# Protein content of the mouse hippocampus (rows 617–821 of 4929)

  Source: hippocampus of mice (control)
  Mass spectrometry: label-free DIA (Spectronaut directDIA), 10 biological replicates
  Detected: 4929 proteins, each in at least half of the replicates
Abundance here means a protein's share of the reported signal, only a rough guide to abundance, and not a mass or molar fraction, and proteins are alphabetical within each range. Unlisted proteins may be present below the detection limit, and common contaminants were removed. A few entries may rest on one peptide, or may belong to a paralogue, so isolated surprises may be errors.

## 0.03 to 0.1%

| gene | accession |
| --- | --- |
| Aak1 | Q3UHJ0 |
| Acadl | P51174 |
| Acat1 | Q8QZT1 |
| Acat2 | Q8CAY6 |
| Acox3 | Q9EPL9 |
| Add2 | Q9QYB8 |
| Add3 | Q9QYB5 |
| Adh5 | P28474 |
| Ahsa1 | Q8BK64 |
| Aifm1 | Q9Z0X1 |
| Ak3 | Q9WTP7 |
| Akr1b1 | P45376 |
| Akr1b7 | P21300 |
| Aldh7a1 | Q9DBF1 |
| Anks1b | Q8BIZ1 |
| Anp32a | O35381 |
| Anp32b | Q9EST5 |
| Anxa6 | P14824 |
| Ap1s1 | P61967 |
| Ap2m1 | P84091 |
| Ap3s1 | Q9DCR2 |
| Ap3s2 | Q8BSZ2 |
| Arf4 | P61750 |
| Arl8b | Q9CQW2 |
| Atp2b1 | G5E829 |
| Atp2b2 | Q9R0K7 |
| Basp1 | Q91XV3 |
| Bcap31 | Q61335 |
| Bcat1 | P24288 |
| Bpnt1 | Q9Z0S1 |
| Cacybp | Q9CXW3 |
| Cadm3 | Q99N28 |
| Calm1 | P62204 |
| Camk2a | P11798 |
| Camk2d | Q6PHZ2 |
| Cand1 | Q6ZQ38 |
| Canx | P35564 |
| Cap1 | P40124 |
| Cct4 | P80315 |
| Cct5 | P80316 |
| Cdc42 | P60766 |
| Cdk5 | P49615 |
| Clic4 | Q9QYB1 |
| Cltc | Q68FD5 |
| Cops8 | Q8VBV7 |
| Coro1c | Q9WUM4 |
| Cpe | Q00493 |
| Crip1 | P63254 |
| Cryab | P23927 |
| Ctbp1 | O88712 |
| Ctnna2 | Q61301 |
| Dctn3 | Q9Z0Y1 |
| Dlg1 | Q811D0 |
| Dlg2 | Q91XM9 |
| Dlg3 | P70175 |
| Dnajc6 | Q80TZ3 |
| Dpp6 | Q9Z218 |
| Dpysl4 | O35098 |
| Dynll2 | Q9D0M5 |
| Elavl1 | P70372 |
| Erh | P84089 |
| Esd | Q9R0P3 |
| Etfa | Q99LC5 |
| Fam162a | Q9D6U8 |
| Flot2 | Q60634 |
| Gdi2 | Q61598 |
| Get3 | O54984 |
| Gnas | P63094 |
| Gpd1l | Q3ULJ0 |
| Gprin1 | Q3UNH4 |
| Hadha | Q8BMS1 |
| Hcn3 | O88705 |
| Hdgf | P51859 |
| Hnrnpdl | Q9Z130 |
| Hnrnpu | Q8VEK3 |
| Hras | Q61411 |
| Idh1 | O88844 |
| Immt | Q8CAQ8 |
| Ivd | Q9JHI5 |
| Kctd8 | Q50H33 |
| Letm1 | Q9Z2I0 |
| Lrrc59 | Q922Q8 |
| Lxn | P70202 |
| Map1b | P14873 |
| Mapk3 | Q63844 |
| Marcksl1 | P28667 |
| Matr3 | Q8K310 |
| Micos10 | Q7TNS2 |
| Mlf2 | Q99KX1 |
| Mtco2 | P00405 |
| Nat14 | Q8BVG8 |
| Naxe | Q8K4Z3 |
| Ndufa11 | Q9D8B4 |
| Ndufa3 | Q9CQ91 |
| Ndufb11 | O09111 |
| Ndufb8 | Q9D6J5 |
| Ndufs3 | Q9DCT2 |
| Nfu1 | Q9QZ23 |
| Nipsnap1 | O55125 |
| Nipsnap2 | O55126 |
| Npepps | Q11011 |
| Nptx1 | Q62443 |
| Ntm | Q99PJ0 |
| Opa1 | P58281 |
| Oxr1 | Q4KMM3 |
| P4hb | P09103 |
| Pabpc1 | P29341 |
| Pak3 | Q61036 |
| Pcbp1 | P60335 |
| Pfdn2 | O70591 |
| Pfdn6 | Q03958 |
| Pfkm | P47857 |
| Pfn2 | Q9JJV2 |
| Pgm1 | Q9D0F9 |
| Phpt1 | Q9DAK9 |
| Pitpna | P53810 |
| Pkia | P63248 |
| Ppid | Q9CR16 |
| Ppme1 | Q8BVQ5 |
| Ppp1r7 | Q3UM45 |
| Ppp2ca | P63330 |
| Ppp3cb | P48453 |
| Prdx2 | Q61171 |
| Prnp | P04925 |
| Psat1 | Q99K85 |
| Psma4 | Q9R1P0 |
| Psmb1 | O09061 |
| Psmb4 | P99026 |
| Psmb5 | O55234 |
| Psmc1 | P62192 |
| Psmc2 | P46471 |
| Psmc5 | P62196 |
| Psmd9 | Q9CR00 |
| Ptprz1 | B9EKR1 |
| Qdpr | Q8BVI4 |
| Rab18 | P35293 |
| Rpl26 | P61255 |
| Rpl3 | P27659 |
| Rpl30 | P62889 |
| Rpl35a | O55142 |
| Rpl6 | P47911 |
| Rps10 | P63325 |
| Rps17 | P63276 |
| Rps21 | Q9CQR2 |
| Rps6 | P62754 |
| Rtn4 | Q99P72 |
| Rufy3 | Q9D394 |
| Scp2 | P32020 |
| Scrg1 | O88745 |
| Serpina3k | P07759 |
| Sgip1 | Q8VD37 |
| Sgtb | Q8VD33 |
| Slc1a3 | P56564 |
| Slc1a4 | O35874 |
| Slc2a3 | P32037 |
| Slc32a1 | O35633 |
| Snrpg | P62309 |
| Snx3 | O70492 |
| Ssr1 | Q9CY50 |
| Stx1a | O35526 |
| Svip | Q3UZP4 |
| Tbca | P48428 |
| Tcp1 | P11983 |
| Timm10 | P62073 |
| Timm22 | Q9CQ85 |
| Tmod2 | Q9JKK7 |
| Tmx2 | Q9D710 |
| Tpd52 | Q62393 |
| Tppp3 | Q9CRB6 |
| Tsr2 | Q8C8T8 |
| Ttyh1 | Q9D3A9 |
| Ube2v2 | Q9D2M8 |
| Ubl7 | Q91W67 |
| Vapa | Q9WV55 |
| Vim | P20152 |
| Ywhaq | P68254 |

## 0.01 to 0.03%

| gene name | accession |
| --- | --- |
| Amot | Q8VHG2 |
| Arl3 | Q9WUL7 |
| Cct6a | P80317 |
| Cct7 | P80313 |
| Cndp2 | Q9D1A2 |
| Csnk2b | P67871 |
| Dnaja1 | P63037 |
| Dync1h1 | Q9JHU4 |
| Dync1li1 | Q8R1Q8 |
| Eif5a | P63242 |
| Eloc | P83940 |
| Gng13 | Q9JMF3 |
| Khdrbs1 | Q60749 |
| Macroh2a1 | Q9QZQ8 |
| Necab2 | Q91ZP9 |
| Pacs1 | Q8K212 |
| Phyhipl | Q8BGT8 |
| Rps12 | P63323 |
| Sarnp | Q9D1J3 |
| Scn2b | Q56A07 |
| Selenot | P62342 |
| Slc12a5 | Q91V14 |
| Slc17a7 | Q3TXX4 |
| Snrpd3 | P62320 |
| Snu13 | Q9D0T1 |
| Sri | Q6P069 |
| Ube2v1 | Q9CZY3 |
| Wasf1 | Q8R5H6 |
| Yars1 | Q91WQ3 |